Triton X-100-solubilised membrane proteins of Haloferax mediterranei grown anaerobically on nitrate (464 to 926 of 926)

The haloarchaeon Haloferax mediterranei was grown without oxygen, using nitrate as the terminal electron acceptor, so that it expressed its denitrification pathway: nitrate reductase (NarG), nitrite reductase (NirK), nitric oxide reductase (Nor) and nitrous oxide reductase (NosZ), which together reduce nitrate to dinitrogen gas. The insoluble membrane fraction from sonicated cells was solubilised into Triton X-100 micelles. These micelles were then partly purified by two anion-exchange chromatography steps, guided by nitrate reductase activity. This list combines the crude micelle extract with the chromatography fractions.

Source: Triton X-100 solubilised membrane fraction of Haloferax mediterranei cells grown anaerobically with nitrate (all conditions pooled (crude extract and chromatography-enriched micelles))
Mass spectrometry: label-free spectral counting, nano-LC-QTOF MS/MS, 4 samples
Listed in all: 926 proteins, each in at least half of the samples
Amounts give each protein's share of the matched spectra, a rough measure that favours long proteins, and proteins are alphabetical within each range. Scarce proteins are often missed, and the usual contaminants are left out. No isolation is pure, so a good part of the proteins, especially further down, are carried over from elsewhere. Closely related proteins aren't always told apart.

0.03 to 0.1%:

| gene name | protein |
| --- | --- |
| abcP | ABC transporter permease |
| aca1 | acetyl-CoA C-acyltransferase |
| ampS | Aminopeptidase |
| amy4 | Glucan 1,4-alpha-maltohydrolase /alpha-glucosidase |
| amy5 | Glucoamylase |
| aniA | Copper-containing nitrite reductase |
| argK | Transport ATPase, component for LAO/AO transport systems / LAO/AO transport system kinase |
| aroA | 3-phosphoshikimate 1-carboxyvinyltransferase |
| asd | Aspartate-semialdehyde dehydrogenase |
| bktBa | 3-ketoacyl-CoA thiolase |
| BM92_00990 | DUF8097 domain-containing protein |
| BM92_07330 | ATPase |
| BM92_12590 | FsxA |
| BM92_12770 | Uncharacterized protein |
| BM92_15520 | Universal stress protein UspA |
| C439_00230 | Lrp/AsnC family transcription regulator |
| C439_18528 | Mn transporter |
| caiA | Acyl-CoA dehydrogenase |
| cmk | Cytidylate kinase |
| cobA | uroporphyrinogen-III C-methyltransferase |
| corA | Magnesium transport protein CorA |
| cysS | Cysteine--tRNA ligase |
| dacZ | Diadenylate cyclase |
| dapD | 2,3,4,5-tetrahydropyridine-2,6-carboxylate N-succinyltransferase |
| dppB | ABC transporter permease |
| eif5A | Translation initiation factor 5A |
| endA | tRNA-splicing endonuclease |
| fba | Fructose-bisphosphate aldolase |
| fhuB | ABC-type cobalamin/Iron(III)-siderophore transport system, substrate-binding protein |
| fixA | Electron transfer flavoprotein alpha/beta-subunit |
| fixB | Electron transfer flavoprotein alpha subunit |
| gap | Glyceraldehyde-3-phosphate dehydrogenase |
| gatB | Aspartyl/glutamyl-tRNA(Asn/Gln) amidotransferase subunit B |
| gatD | Glutamyl-tRNA(Gln) amidotransferase subunit D |
| glnK1 | Nitrogen regulatory protein GlnK1 |
| glo | Glyoxalase |
| glpA | Glycerol-3-phosphate dehydrogenase |
| glpB | Glycerol-3-phosphate dehydrogenase |
| gltA | Citrate synthase |
| glyS | glycine--tRNA ligase |
| graD | Glucose-1-phosphate thymidylyltransferase |
| gyrA | DNA gyrase subunit A |
| gyrB | DNA gyrase subunit B |
| HFX_0025 | Transcription antitermination protein |
| HFX_0114 | Uncharacterized protein |
| HFX_0118 | DUF1641 domain-containing protein |
| HFX_0141 | Uncharacterized protein |
| HFX_0195 | DNA-binding protein |
| HFX_0214 | LysR family transcriptional regulator |
| HFX_0315 | DUF502 domain-containing protein |
| HFX_0363 | BNR repeat-containing protein |
| HFX_0366 | MarR family transcriptional regulator |
| HFX_0378 | DUF502 domain-containing protein |
| HFX_0394 | Stress response protein |
| HFX_0518 | ArsR family transcriptional regulator |
| HFX_0570 | DUF8130 domain-containing protein |
| HFX_0620 | DUF2070 family protein |
| HFX_0639 | SHOCT domain-containing protein |
| HFX_0680 | Metal-dependent phosphoesterase |
| HFX_0809 | DUF7314 domain-containing protein |
| HFX_0815 | DUF7319 domain-containing protein |
| HFX_0842 | Epimerase |
| HFX_0856 | DUF373 family protein |
| HFX_0892 | Uncharacterized protein |
| HFX_0896 | Uncharacterized protein |
| HFX_0897 | DUF4268 domain-containing protein |
| HFX_0955 | DUF2071 domain-containing protein |
| HFX_0993 | Uncharacterized protein |
| HFX_1021 | Uncharacterized protein |
| HFX_1087 | Uncharacterized protein |
| HFX_1122 | RNA-free ribonuclease P |
| HFX_1188 | DUF2110 family protein |
| HFX_1189 | Lipoprotein |
| HFX_1244 | Aldo/keto reductase |
| HFX_1272 | PH domain-containing protein |
| HFX_1273 | Membrane protein |
| HFX_1353 | OsmC family peroxiredoxin |
| HFX_1414 | Rpa-associated protein |
| HFX_1457 | Methyltransferase |
| HFX_1469 | 30S ribosomal protein S1 |
| HFX_1505 | Uncharacterized protein |
| HFX_1549 | Rubrerythrin family protein |
| HFX_1588 | Sulfatase |
| HFX_1593 | DUF368 domain-containing protein |
| HFX_1652 | 3-isopropylmalate dehydratase |
| HFX_1656 | Transcriptional initiation protein Tat |
| HFX_1678 | Uncharacterized protein |
| HFX_1748 | Thioredoxin domain protein |
| HFX_1783 | Photosystem reaction center subunit H |
| HFX_1801 | Uncharacterized protein |
| HFX_1807 | FAD-binding protein |
| HFX_1944 | Membrane associated metalloprotease |
| HFX_1958 | Aldo/keto reductase |
| HFX_2020 | TIGR00341 family protein |
| HFX_2040 | Uncharacterized protein |
| HFX_2106 | ArsR family transcriptional regulator |
| HFX_2107 | Uncharacterized protein |
| HFX_2137 | Nucleotide pyrophosphatase |
| HFX_2166 | Oxidoreductase |
| HFX_2203 | DUF7847 domain-containing protein |
| HFX_2228 | DUF7982 domain-containing protein |
| HFX_2358 | Transcription regulator |
| HFX_2422 | DUF2150 family protein |
| HFX_2456 | Type IV pilin |
| HFX_2513 | DUF7975 domain-containing protein |
| HFX_2647 | CopG family transcriptional regulator |
| HFX_2660 | Chloromuconate cycloisomerase |
| HFX_2863 | DNA binding domain-containing protein |
| HFX_2870 | DUF3054 domain-containing protein |
| HFX_2916 | DUF1508 domain-containing protein |
| HFX_2934 | Chromosomal protein MC1 |
| HFX_2958 | Uncharacterized protein |
| HFX_2962 | MarR family transcriptional regulator |
| HFX_5049 | Lipoprotein |
| HFX_5073 | DUF7847 domain-containing protein |
| HFX_5090 | Uncharacterized protein |
| HFX_6035 | EthD family reductase |
| HFX_6075 | Uncharacterized protein |
| HFX_6156 | Chromosome segregation protein SMC |
| HFX_6295 | NADP oxidoreductase |
| HFX_6351 | EthD family reductase |
| HFX_6373 | Thioesterase |
| HFX_6481 | DUF7847 domain-containing protein |
| hisA | 1-(5-phosphoribosyl)-5-[(5-phosphoribosylamino)methylideneamino] imidazole-4-carboxamide isomerase |
| hisS | Histidine--tRNA ligase |
| hutG | Formimidoylglutamase |
| hutI | Imidazolonepropionase |
| hyfB | Formate hydrogenlyase subunit 3/multisubunit Na+/H+ antiporter, MnhD subunit |
| hyuA | Hydantoinase/oxoprolinase family protein |
| idsA | Phosphoesterase |
| kdgK1 | 2-keto-3-deoxygluconate kinase |
| korB | 2-oxoacid ferredoxin oxidoreductase |
| livF-3 | ATP-binding cassette domain-containing protein |
| livG | Probable branched-chain amino acid transport ATP-binding protein LivG |
| livH-9 | Branched-chain amino acid ABC transporter permease |
| livK | ABC transporter substrate-binding protein |
| lolC | ABC transporter permease |
| lsm1 | Like-Sm ribonucleoprotein core |
| lysC | Aspartokinase |
| lysS | Lysine--tRNA ligase |
| malQ | 4-alpha-glucanotransferase |
| matE | Efflux protein, MATE family |
| mgsA | Methylglyoxal synthase |
| mnhE | Cation transporter |
| moz | Molybdopterin oxidoreductase |
| mptA | GTP cyclohydrolase MptA |
| narB | Putative respiratory nitrate reductase subunit Rieske |
| nosL | NosL |
| nosY | ABC transporter permease |
| noxA1 | NADH oxidase |
| npdG | F420-dependent NADP reductase |
| nuc | Endonuclease |
| nuoL | DUF4040 domain-containing protein |
| oxdhA2 | 2-oxo acid dehydrogenase |
| paaJ | Acetyl-CoA C-acyltransferase |
| pchB | Potassium channel protein |
| pepC | phosphoenolpyruvate carboxylase |
| pepP | Peptidase |
| pgk | Phosphoglycerate kinase |
| phaAa | 3-ketoacyl-CoA thiolase |
| phaB1 | 3-ketoacyl-ACP reductase |
| pheT | Phenylalanine--tRNA ligase beta subunit |
| pstC2 | Phosphate transport system permease protein |
| ptsB | PTS sugar transporter subunit IIC |
| ptsC | Sugar phosphotransferase |
| pyrB | Aspartate carbamoyltransferase |
| pyrG | CTP synthase |
| rfc | Replication factor C small subunit |
| ribH | 6,7-dimethyl-8-ribityllumazine synthase |
| rpaA | Replication factor A |
| rpaC | Replication factor A |
| rpl21R | Large ribosomal subunit protein eL21 |
| rpl37AR | Large ribosomal subunit protein eL43 |
| rplX | Large ribosomal subunit protein eL20 |
| rpoB' | DNA-directed RNA polymerase subunit beta |
| rps17E | Small ribosomal subunit protein eS17 |
| rps8A | Small ribosomal subunit protein eS8 |
| sbm | Methylmalonyl-CoA mutase |
| sdhD | Succinate dehydrogenase |
| sdr | SDR family oxidoreductase |
| secF | Protein-export membrane protein SecF |
| secG | Preprotein translocase subunit SecG |
| ssf | Cation acetate symporter |
| tatAE | Sec-independent protein translocase protein TatA |
| tbp2 | TATA-box-binding protein |
| tfb5 | Transcription initiation factor IIB |
| tfeA | Transcription factor E |
| thyA | Thymidylate synthase |
| tmk | Probable thymidylate kinase |
| topA | DNA topoisomerase 1 |
| tpiA | Triosephosphate isomerase |
| trmB | ArsR family transcriptional regulator |
| trpS | Tryptophan--tRNA ligase |
| trxA_1 | Thioredoxin |
| ubiB | AarF/ABC1/UbiB kinase family protein |
| ugpA | ABC transporter permease |
| ugpE | ABC transporter permease |
| yfmJ1 | Alcohol dehydrogenase |

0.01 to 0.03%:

| gene | protein name |
| --- | --- |
| acd | Acyl-CoA dehydrogenase |
| adh11 | NADPH:quinone reductase |
| agxT | Alanine--glyoxylate aminotransferase family protein |
| alaS | Alanine--tRNA ligase |
| aroC | Chorismate synthase |
| atoE | Short chain fatty acids transporter |
| atoS | histidine kinase |
| BM92_03750 | phosphoribosylglycinamide formyltransferase 1 |
| BM92_07075 | DUF2892 domain-containing protein |
| BM92_17130 | Amino acid permease |
| btuC | Cobalamin import system permease protein BtuC |
| C439_00590 | Epoxide hydrolase-related protein |
| C439_02147 | Ester cyclase |
| C439_02367 | Uncharacterized protein |
| C439_03463 | AAA-type ATPase (Transitional ATPase-like protein) |
| C439_05715 | YdbS-like PH domain-containing protein |
| C439_11048 | Ferrichrome-binding protein |
| C439_11443 | Uncharacterized protein |
| C439_15389 | Acetyltransferase |
| copA3 | ATPase P |
| crtI | Phytoene desaturase |
| csbC | Major facilitator transporter |
| csh2 | CRISPR-associated Csh2 family protein |
| cstA | Carbon starvation protein A |
| dcd_2 | Deoxyuridine 5'-triphosphate nucleotidohydrolase |
| dppD3 | Nickel import system ATP-binding protein NikD |
| dsbD | Cytochrome C biogenesis protein |
| E6P09_00970 | UDP-N-acetyl-D-mannosamine dehydrogenase |
| E6P09_03500 | DoxX family protein |
| E6P09_06040 | histidine kinase |
| E6P09_10525 | Uncharacterized protein |
| E6P09_12740 | DUF3892 domain-containing protein |
| E6P09_15270 | YbhB/YbcL family Raf kinase inhibitor-like protein |
| E6P09_19060 | Uncharacterized protein |
| E6P09_19065 | Uncharacterized protein |
| eif2A | Translation initiation factor 2 subunit alpha |
| eif2B1 | Translation initiation factor 2 subunit beta |
| eif2B2 | Translation initiation factor IF-2 subunit beta |
| galE10 | NAD(P)-dependent oxidoreductase |
| gatA | Glutamyl-tRNA(Gln) amidotransferase subunit A |
| gcd14 | SAM-dependent methlyltransferase |
| gch3 | GTP cyclohydrolase III |
| gcvT | Probable aminomethyltransferase |
| glnA2 | Gamma-glutamylputrescine synthetase |
| glpC | Glycerol-3-phosphate dehydrogenase |
| gly1 | Threonine aldolase |
| gnd | 6-phosphogluconate dehydrogenase, NAD(+)-dependent, decarboxylating |
| gpm | 2,3-bisphosphoglycerate-independent phosphoglycerate mutase |
| grpE | Protein GrpE |
| gvpD | Protein GvpD |
| gvpJ | Gas vesicle protein J |
| gvpN | Gas vesicle ATPase GvpN |
| hcpH | Halocyanin |
| hemB | Delta-aminolevulinic acid dehydratase |
| HFX_0026 | Uncharacterized protein |
| HFX_0054 | Dolichol kinase |
| HFX_0080 | Uncharacterized protein |
| HFX_0161 | Uncharacterized protein |
| HFX_0162 | Abortive infection protein |
| HFX_0218 | Ferritin-like protein |
| HFX_0238 | HVO-0234-like beta-propeller domain-containing protein |
| HFX_0278 | DNA-binding protein |
| HFX_0368 | DUF5611 domain-containing protein |
| HFX_0389 | Uncharacterized protein |
| HFX_0474 | SRPBCC family protein |
| HFX_0489 | Dehydrogenase |
| HFX_0630 | YIP1 family protein |
| HFX_0721 | DoxX family membrane protein |
| HFX_0776 | DUF7979 domain-containing protein |
| HFX_0830 | Ferritin-like domain-containing protein |
| HFX_0864 | Copper ABC transporter permease |
| HFX_0890 | Alkylhydroperoxidase |
| HFX_0932 | Uncharacterized protein |
| HFX_0936 | Flavin-nucleotide-binding protein |
| HFX_0949 | Membrane protein |
| HFX_1008 | Putative selenoprotein |
| HFX_1031 | Archaeal flagella assembly protein J |
| HFX_1078 | ATP-binding cassette domain-containing protein |
| HFX_1112 | DUF7847 domain-containing protein |
| HFX_1143 | DUF7527 domain-containing protein |
| HFX_1144 | SAM-dependent methyltransferase |
| HFX_1172 | PPOX class F420-dependent oxidoreductase |
| HFX_1176 | HD domain-containing protein |
| HFX_1464 | Uncharacterized protein |
| HFX_1668 | DUF4349 domain-containing protein |
| HFX_1760 | Transcriptional regulator |
| HFX_1765 | Uncharacterized protein |
| HFX_1850 | YjiH family protein |
| HFX_1895 | histidine kinase |
| HFX_1924 | Ferredoxin-like protein |
| HFX_1983 | PIN domain-containing protein |
| HFX_1985 | DUF5808 domain-containing protein |
| HFX_2019 | DUF541 domain-containing protein |
| HFX_2039 | Transmembrane glycoprotein / HTH domain protein |
| HFX_2044 | Uncharacterized protein |
| HFX_2147 | DUF354 domain-containing protein |
| HFX_2181 | Cupin |
| HFX_2200 | DUF7847 domain-containing protein |
| HFX_2239 | Uncharacterized protein |
| HFX_2306 | ABC transporter substrate-binding protein |
| HFX_2308 | NGG1p interacting factor 3 |
| HFX_2348 | histidine kinase |
| HFX_2355 | DUF7124 domain-containing protein |
| HFX_2527 | ArsR family transcriptional regulator |
| HFX_2532 | DUF7115 domain-containing protein |
| HFX_2536 | Flavin-nucleotide-binding protein |
| HFX_2597 | Aromatic-L-amino-acid decarboxylase |
| HFX_2608 | Amidohydrolase |
| HFX_2616 | Hydrolase |
| HFX_2851 | DUF63 family protein |
| HFX_2855 | DUF211 domain-containing protein |
| HFX_4035 | Uncharacterized protein |
| HFX_4069 | SgcJ/EcaC family oxidoreductase |
| HFX_4074 | HEAT repeat containing protein |
| HFX_4092 | Uncharacterized protein |
| HFX_5008 | Potassium channel domain-containing protein |
| HFX_5132 | DUF4212 domain-containing protein |
| HFX_5143 | Conserved protein, contains double-stranded beta-helix domain |
| HFX_5240 | Uncharacterized protein |
| HFX_5272 | Uncharacterized protein |
| HFX_6045 | GCN5 family acetyltransferase |
| HFX_6158 | Universal stress protein |
| HFX_6165 | Uncharacterized protein |
| HFX_6191 | Extracellular solute binding protein |
| HFX_6205 | Lipoprotein |
| HFX_6397 | Uncharacterized protein |
| HFX_6413 | MarR family regulator |
| HFX_6470 | Uncharacterized protein |
| htrA2 | Serine protease |
| imd3 | HlyC/CorC family transporter |
| iucA | Iron transporter |
| kchA | Kef-type potassium channel protein |
| kinA6 | Histidine kinase |
| lctP | Lactate permease |
| ligA | DNA ligase |
| livF | ABC transporter |
| livF-9 | ABC transporter ATP-binding protein |
| lrp | ArsR family transcriptional regulator |
| mcmB | Cobalamin B12-binding domain-containing protein |
| moaE | Bifunctional molybdopterin-guanine dinucleotide biosynthesis protein MobB/MoaE |
| mvaB_1 | ACP synthase |
| nce1 | Na+/Ca2+-exchanging protein |
| nhaP | Potassium transport protein kefC |
| nifS | cysteine desulfurase |
| nosD1 | Copper ABC transporter substrate-binding protein |
| ocd1 | Ornithine cyclodeaminase |
| paaG | 3-hydroxybutyryl-CoA dehydratase |
| perM | Permease |
| phaC3 | Poly(3-hydroxyalkanoate) polymerase subunit PhaC |
| pheA2 | Prephenate dehydratase |
| pmm3 | Phosphomannomutase |
| pnp | Purine nucleoside phosphorylase |
| pstA2 | Phosphate transport system permease protein PstA |
| ptpS | 6-carboxy-5,6,7,8-tetrahydropterin synthase |
| ptsA | PTS fructose transporter subunit IIA |
| pus10 | tRNA pseudouridine synthase Pus10 |
| pyk | Pyruvate kinase |
| pyrI | Aspartate carbamoyltransferase regulatory chain |
| rbsC2 | ABC transporter permease |
| rpiA | Ribose-5-phosphate isomerase A |
| rpl37E | Large ribosomal subunit protein eL37 |
| rpl39E | Large ribosomal subunit protein eL39 |
| rplP | Large ribosomal subunit protein uL16 |
| rpoD | DNA-directed RNA polymerase subunit Rpo3 |
| rps14P | Small ribosomal subunit protein uS14 |
| secE | Protein translocase subunit SecE |
| sodA | Superoxide dismutase |
| soj | Chromosome partitioning protein |
| speB | Arginase |
| srp54 | Signal recognition particle 54 kDa protein |
| tatC1 | Sec-independent protein translocase protein TatC |
| tdcF | Endoribonuclease L-PSP |
| tif1_1 | Protein translation factor SUI1 homolog |
| top6B | Type 2 DNA topoisomerase 6 subunit B |
| tp57 | Polysaccharide biosynthesis protein |
| traB | Conjugal transfer protein TraB |
| troR | DtxR family transcriptional regulator |
| trxB | Thioredoxin reductase |
| udp | Nucleoside phosphorylase |
| usp24 | Universal stress protein |
| wecD | Acetyltransferase |

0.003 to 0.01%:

| gene | name |
| --- | --- |
| aceB | Malate synthase |
| argA | Acetyltransferase |
| aroB' | 3-dehydroquinate synthase |
| aslA | Sulfatase |
| BM92_06500 | Endonuclease/exonuclease/phosphatase |
| BM92_11200 | CPBP family intramembrane metalloprotease |
| BM92_14985 | Kinase anchor protein |
| BM92_18190 | Dehydrogenase |
| C439_08125 | Pyridoxamine 5'-phosphate oxidase family protein |
| C439_10410 | Sjogrens syndrome scleroderma autoantigen 1 |
| C439_14954 | Molybdopterin converting factor small subunit |
| C439_16305 | Uncharacterized protein |
| C439_17988 | DUF4242 domain-containing protein |
| cheY | DNA-binding protein |
| cydA | Cytochrome D oxidase subunit I |
| dkgB | 2,5-diketo-D-gluconate reductase B |
| dox | Diguanylate cyclase |
| drg | GTP-binding protein |
| E6P09_00945 | Glycosyltransferase |
| eif2BD2 | Initiation factor 2B |
| folD | Bifunctional protein FolD |
| glnA | Glutamate--ammonia ligase |
| gntP | Gluconate permease |
| hemC | Hydroxymethylbilane synthase |
| hflX | GTPase HflX |
| HFX_0137 | UPF0201 protein HFX_0137 |
| HFX_0223 | Conditioned medium-induced protein 4 |
| HFX_0306 | Small CPxCG-related zinc finger protein |
| HFX_0356 | PUA domain-containing protein |
| HFX_0375 | Uncharacterized protein |
| HFX_0390 | ATPase |
| HFX_0555 | Nucleic acid-binding protein |
| HFX_0784 | Crp/Fnr family transcriptional regulator |
| HFX_1178 | YhbY family RNA-binding protein |
| HFX_1186 | tRNA (cytidine(56)-2'-O)-methyltransferase |
| HFX_1354 | UPF0173 metal-dependent hydrolase HFX_1354 |
| HFX_1713 | Uncharacterized protein |
| HFX_1772 | DUF555 domain-containing protein |
| HFX_1816 | Uncharacterized protein |
| HFX_1883 | Phosphohydrolase |
| HFX_1908 | SHOCT domain-containing protein |
| HFX_1921 | DUF7119 domain-containing protein |
| HFX_2057 | Photosystem reaction center subunit H |
| HFX_2221 | Cell surface glycoprotein |
| HFX_2379 | DUF7993 domain-containing protein |
| HFX_2661 | DUF1611 domain-containing protein |
| HFX_2875 | DUF4013 domain-containing protein |
| HFX_2910 | Uncharacterized protein |
| HFX_2978 | Amino acid-binding protein |
| HFX_4122 | Uncharacterized protein |
| HFX_5113 | Myosin-cross-reactive antigen |
| HFX_5127 | Methyltransferase |
| HFX_5173 | Uncharacterized protein |
| HFX_5182 | TRAM domain-containing protein |
| HFX_5202 | Activator of Hsp90 ATPase homologue 1/2-like C-terminal domain-containing protein |
| HFX_6343 | DoxX family membrane protein |
| HFX_6382 | Amidohydrolase |
| HFX_6471 | Right-handed parallel beta-helix repeat-containing protein |
| hisC | Histidinol-phosphate aminotransferase |
| htr14 | Chemotaxis protein |
| ilvD | Dihydroxy-acid dehydratase |
| livM-3 | Branched-chain amino acid ABC transporter permease |
| nhaC4 | Arginine:ornithine antiporter |
| nirA2 | Ferredoxin--nitrite reductase |
| pcm3 | SAM-dependent methyltransferase |
| pepF | Oligoendopeptidase |
| pepQ1 | Peptidase |
| pgi | Probable glucose-6-phosphate isomerase |
| pheS | Phenylalanine--tRNA ligase alpha subunit |
| prsA | Ribose-phosphate pyrophosphokinase |
| ptsI | Phosphoenolpyruvate-protein phosphotransferase |
| purM | Phosphoribosylformylglycinamidine cyclo-ligase |
| purO | IMP cyclohydrolase |
| rio1 | non-specific serine/threonine protein kinase |
| rpl44E | Large ribosomal subunit protein eL42 |
| rpoE1 | DNA-directed RNA polymerase subunit Rpo7 |
| rqcH | Archaeal Rqc2 homolog aRqcH |
| rtcB | tRNA-splicing ligase RtcB |
| thiJ | ThiJ/PfpI domain protein |
| trmY | tRNA (pseudouridine(54)-N(1))-methyltransferase |
| tyrS | Tyrosine--tRNA ligase |
| valS | Valine--tRNA ligase |
| virB11 | Secretion system protein E |
| ywfD2 | Glucose dehydrogenase / 3-oxoacyl-[acyl-carrier protein] reductase |